== Proteome of keratinocytes microdissected from healthy human skin [1-238 of 3815] ==

Keratinocytes were identified by pan-cytokeratin staining in formalin-fixed, paraffin-embedded biopsies of healthy human skin. They were cut out individually by laser microdissection and pooled for label-free mass spectrometry. This workflow is known as deep visual proteomics. The healthy samples serve as the reference for studying cutaneous adverse drug reactions.

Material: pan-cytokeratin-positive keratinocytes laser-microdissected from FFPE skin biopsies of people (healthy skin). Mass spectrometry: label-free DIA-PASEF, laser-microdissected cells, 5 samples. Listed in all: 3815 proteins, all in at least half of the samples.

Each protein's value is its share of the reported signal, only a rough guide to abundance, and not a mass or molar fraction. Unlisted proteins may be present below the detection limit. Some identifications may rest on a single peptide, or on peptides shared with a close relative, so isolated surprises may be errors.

rank	gene_name	amount (%)	seen_in
1	H2AC20/H2AC18	5	5/5
2	LGALS7	4.9	5/5
3	KRT10	3.5	5/5
4	H2BC5/H2BC4/H2BC18/…	3.5	5/5
5	KRT5	3.3	5/5
6	KRT1	3.2	5/5
7	KRT14	2.2	5/5
8	H4C1	2	5/5
9	H3-3A	1.1	5/5
10	EEF1A1/EEF1A1P5	0.91	5/5
11	DSP	0.87	5/5
12	ACTG1	0.86	5/5
13	KRT2	0.76	5/5
14	PLEC	0.73	5/5
15	SFN	0.71	5/5
16	H1-2	0.71	5/5
17	KRT15	0.62	5/5
18	LMNA	0.6	5/5
19	PKM	0.59	5/5
20	JUP	0.59	5/5
21	LGALS3	0.57	5/5
22	HSPA1A/HSPA1B	0.57	5/5
23	HSPB1	0.54	5/5
24	ANXA2	0.53	5/5
25	PKP1	0.5	5/5
26	LDHA	0.47	5/5
27	H1-5	0.45	5/5
28	UBB/UBC/RPS27A/…	0.4	5/5
29	PPIA	0.37	5/5
30	HSPA8	0.37	5/5
31	GAPDH	0.35	5/5
32	TUBA4A	0.33	5/5
33	DSG1	0.32	5/5
34	PRDX1	0.32	5/5
35	CRIP1	0.29	5/5
36	EEF2	0.28	5/5
37	TUBB4B	0.26	5/5
38	ATP5F1A	0.24	5/5
39	AHNAK	0.22	5/5
40	HNRNPA2B1	0.22	5/5
41	TRIM29	0.21	5/5
42	SLC25A5	0.21	5/5
43	DSC3	0.21	5/5
44	ANXA1	0.21	5/5
45	H3-7	0.2	5/5
46	NCL	0.2	5/5
47	YWHAZ	0.19	5/5
48	H1-0	0.19	5/5
49	ACTBL2	0.19	5/5
50	CBR1	0.18	5/5
51	GFAP	0.18	5/5
52	TAGLN2	0.18	5/5
53	HSPA6	0.18	5/5
54	TXN	0.18	5/5
55	ENO1	0.18	5/5
56	ATP5F1B	0.18	5/5
57	AHNAK2	0.17	5/5
58	TPM3	0.17	5/5
59	MACROH2A1	0.17	5/5
60	DSC1	0.16	5/5
61	HMGB1	0.16	5/5
62	EPPK1	0.16	5/5
63	KRT80	0.15	5/5
64	TRAP1	0.15	5/5
65	XPNPEP3	0.15	5/5
66	VIM	0.15	5/5
67	NPM1	0.15	5/5
68	HSP90AA1	0.14	5/5
69	APOC3	0.14	5/5
70	S100A10	0.14	5/5
71	HNRNPU	0.14	5/5
72	BRD10	0.14	5/5
73	MYL6	0.13	5/5
74	CALM1/CALM2/CALM3	0.13	5/5
75	MYH9	0.13	5/5
76	TUBB	0.13	5/5
77	RPS15A	0.13	5/5
78	RNH1	0.13	5/5
79	SFPQ	0.12	5/5
80	CTNNA1	0.12	5/5
81	YWHAG	0.12	5/5
82	TUBA1A	0.12	5/5
83	RPL8	0.12	5/5
84	PKP3	0.12	5/5
85	EIF5A	0.11	5/5
86	MSN	0.11	5/5
87	CCT3	0.11	5/5
88	ACTG2	0.11	5/5
89	PFN1	0.11	5/5
90	ALDH2	0.11	5/5
91	CLIC1	0.11	5/5
92	ANXA5	0.11	5/5
93	CALML3	0.11	5/5
94	ANXA7	0.1	5/5
95	IQGAP1	0.1	5/5
96	KRT6A	0.1	5/5
97	HNRNPK	0.099	5/5
98	GNG12	0.099	5/5
99	MT-CO2	0.099	5/5
100	HSP90AB1	0.099	5/5
101	SERPINB5	0.099	5/5
102	HNRNPC	0.098	5/5
103	PRDX5	0.098	5/5
104	TMSB4X/TMSB10	0.097	5/5
105	HSPA5	0.097	5/5
106	PGK1	0.096	5/5
107	EZR	0.095	5/5
108	DDX39B	0.094	5/5
109	KRT8	0.092	5/5
110	EEF1G	0.092	5/5
111	RPL15	0.092	5/5
112	RPSA	0.092	5/5
113	KRT85	0.092	5/5
114	RPL23A	0.091	5/5
115	RPS25	0.09	5/5
116	RPS4X	0.09	5/5
117	EIF4A1	0.089	5/5
118	XRCC5	0.088	5/5
119	RPL10A	0.088	5/5
120	HADHB	0.087	5/5
121	HLA-B	0.087	5/5
122	PEBP1	0.087	5/5
123	H2AC21	0.086	5/5
124	PRDX6	0.086	5/5
125	KRT19	0.086	5/5
126	RPS6	0.086	5/5
127	CTNNB1	0.085	5/5
128	RPL35	0.084	5/5
129	RACK1	0.084	5/5
130	RPS13	0.084	5/5
131	CYB5R1	0.084	5/5
132	ASS1	0.083	5/5
133	PLS3	0.083	5/5
134	RPS3	0.083	5/5
135	FER1L5	0.082	4/5
136	CFL1	0.082	5/5
137	RPL13	0.082	5/5
138	S100A11	0.082	5/5
139	YWHAE	0.081	5/5
140	RPL26	0.081	5/5
141	PLP2	0.081	5/5
142	HLA-A	0.081	5/5
143	RPL31	0.079	5/5
144	LMNB1	0.078	5/5
145	COL7A1	0.078	5/5
146	RPS18	0.077	5/5
147	RPS14	0.076	5/5
148	RPL6	0.076	5/5
149	ATP1A1	0.076	5/5
150	PRDX2	0.075	5/5
151	CAPN1	0.074	5/5
152	RPS9	0.074	5/5
153	GPI	0.074	5/5
154	TPM4	0.073	5/5
155	CALML5	0.073	5/5
156	HSPE1	0.073	5/5
157	GSN	0.072	5/5
158	KRT17	0.071	5/5
159	RPL27A	0.071	5/5
160	HNRNPA1	0.069	5/5
161	TMEM109	0.069	5/5
162	ANXA4	0.069	5/5
163	ANXA11	0.068	5/5
164	S100A6	0.068	5/5
165	RPS8	0.067	5/5
166	ARPC4	0.067	5/5
167	TACSTD2	0.067	5/5
168	TPI1	0.066	5/5
169	RPS2	0.066	5/5
170	H2BC26	0.066	5/5
171	HNRNPR	0.066	5/5
172	EVPL	0.066	5/5
173	MDH2	0.066	5/5
174	COL1A1	0.066	5/5
175	DLST	0.064	5/5
176	RAC1	0.064	5/5
177	COL1A2	0.064	5/5
178	TMEM43	0.064	5/5
179	ANXA8L1	0.064	5/5
180	GSTP1	0.063	5/5
181	RAN	0.063	5/5
182	SIPA1	0.062	5/5
183	HNRNPM	0.062	5/5
184	UBE2N	0.062	5/5
185	ALDOA	0.062	5/5
186	RPL7	0.062	5/5
187	ACTN4	0.062	5/5
188	CS	0.061	5/5
189	SPTAN1	0.061	5/5
190	RPL12	0.061	5/5
191	KRT3	0.06	5/5
192	HBB	0.06	5/5
193	SBSN	0.059	5/5
194	VCP	0.059	5/5
195	RPS20	0.058	5/5
196	RPS19	0.058	5/5
197	APOE	0.058	5/5
198	HP1BP3	0.057	5/5
199	VDAC2	0.057	5/5
200	RAB11B	0.057	5/5
201	ARPC3	0.057	5/5
202	SRSF2	0.056	5/5
203	RPS26	0.056	5/5
204	CKB	0.055	5/5
205	UQCRC1	0.054	5/5
206	KRT31	0.054	5/5
207	PARK7	0.053	5/5
208	CKMT1A	0.053	5/5
209	PHGDH	0.053	5/5
210	CTNND1	0.053	5/5
211	SRSF6	0.053	5/5
212	KRT6B	0.053	4/5
213	PSMA4	0.052	5/5
214	HSP90B1	0.052	5/5
215	NUCKS1	0.052	5/5
216	TAF15	0.052	5/5
217	XIRP1	0.052	5/5
218	LASP1	0.051	5/5
219	RPS7	0.051	5/5
220	TUFM	0.051	5/5
221	ZNF185	0.051	5/5
222	CYB5R3	0.051	5/5
223	XRCC6	0.051	5/5
224	TUBA4B	0.051	5/5
225	GANAB	0.051	5/5
226	PPL	0.051	5/5
227	LANCL1	0.05	5/5
228	PHB1	0.05	5/5
229	ALDH9A1	0.05	5/5
230	PSMA1	0.05	5/5
231	RPS11	0.05	5/5
232	CLTC	0.05	5/5
233	SSBP1	0.049	5/5
234	S100A14	0.049	5/5
235	P4HB	0.049	5/5
236	ATP5F1C	0.049	5/5
237	RAD23B	0.049	5/5
238	ESRRB	0.049	5/5

The list is led by epidermal structural proteins: keratins 1, 10, 5, 14 and 2, galectin-7, desmoplakin, plakophilin-1, junction plakoglobin and desmoglein-1, alongside histones and common housekeeping proteins. Values are each protein's share of the total protein signal, not absolute amounts.